Caenorhabditis elegans atp-6 ATP synthase subunit a

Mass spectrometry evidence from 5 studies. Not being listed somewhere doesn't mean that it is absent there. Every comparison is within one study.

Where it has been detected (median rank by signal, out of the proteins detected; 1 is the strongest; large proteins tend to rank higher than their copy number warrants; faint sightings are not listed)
larva: no. 1600 of 3300 (1 study)
gravid adult: no. 1700 of 3400 (1 study)
dauer larva: no. 1700 of 3100 (1 study)
whole body: no. 2500 of 5100 (3 studies, 1100 to 3400)